Title: fhl2b four and a half LIM domains 2b in Danio rerio

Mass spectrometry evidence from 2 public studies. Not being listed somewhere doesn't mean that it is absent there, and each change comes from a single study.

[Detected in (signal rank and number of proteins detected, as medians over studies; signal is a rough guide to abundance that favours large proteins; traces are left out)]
• atrium: no. 230 of 5300 (1 study)
• heart: no. 230 of 1200 (1 study)
• ventricle: no. 1000 of 5000 (1 study)